ddlB (D-alanine--D-alanine ligase B), Escherichia coli

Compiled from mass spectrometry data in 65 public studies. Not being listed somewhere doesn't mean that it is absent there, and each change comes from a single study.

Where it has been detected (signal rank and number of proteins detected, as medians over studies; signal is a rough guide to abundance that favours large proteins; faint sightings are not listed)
  cultured cells (Escherichia coli with Escherichia virus T7); no. 750 of 2700 (1 study)
  cultured cells (Escherichia coli with Piromyces finnis); no. 670 of 1600 (1 study)
  cultured cells; no. 750 of 1800 (57 studies, middle half 600 to 880)
  biofilm; no. 910 of 2100 (2 studies, 820 to 1000)
  cultured cells (Escherichia coli with Escherichia phage hildybeyeler); no. 970 of 2400 (1 study)
  adhered cells; no. 660 of 1000 (1 study)
  biofilm (Proteus mirabilis with Escherichia coli); no. 2600 of 5300 (1 study)
  biofilm (Proteus mirabilis with Escherichia coli with Enterococcus faecalis); no. 2800 of 5700 (1 study)

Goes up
  hfq deletion vs wild type — Escherichia coli K-12 MG1655 cells grown in Gutnick minimal medium and nitrogen-starved for 24 h — 1.4-fold (n=3)
  nitroxoline-resistant mutant M10 vs wild type — Escherichia coli ATCC 25922 grown to early stationary phase in Mueller-Hinton broth — 1.6-fold (n=4)

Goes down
  90 min outgrowth vs stationary phase (0 min) — Escherichia coli K-12 cells growing in LB — 3.9-fold (n=2)

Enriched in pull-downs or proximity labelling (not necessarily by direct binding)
  RpoB-SPA pull-down vs untagged K12 mock pull-down — anti-FLAG pull-downs from Escherichia coli K12 lysate with TEV elution — 160-fold (n=3, technical repeats)
  phosphohistidine analog probe pull-down vs methyl control probe pull-down — photoaffinity probe streptavidin pull-downs from Escherichia coli K-12 lysate — 12-fold (n=3)